**trmA (tRNA/tmRNA (uracil-C(5))-methyltransferase) in Pseudomonas aeruginosa**

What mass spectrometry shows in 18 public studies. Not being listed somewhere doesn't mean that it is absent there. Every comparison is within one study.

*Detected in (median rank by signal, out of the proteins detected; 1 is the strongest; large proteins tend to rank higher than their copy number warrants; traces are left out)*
  cultured cells (Pseudomonas aeruginosa with Pseudomonas phage phiKZ) | #660 of 3000 (2 studies, 660 to 670)
  cultured cells (Pseudomonas aeruginosa with Pseudomonas phage WCHPA-P1) | #1400 of 3400 (1 study)
  cultured cells | #1500 of 2800 (15 studies, middle half 1100 to 1700)
  intracellular in epithelial cells (Pseudomonas aeruginosa with Homo sapiens) | #2900 of 4200 (1 study)

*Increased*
  nutrient-replete growth vs 48 h nitrogen starvation — Pseudomonas aeruginosa UCBPP-PA14 cells in MOPS minimal medium — 1.8x (n=4)
  3 h vs 1 h of growth — Pseudomonas aeruginosa PA14 liquid cultures — 1.8x (n=4)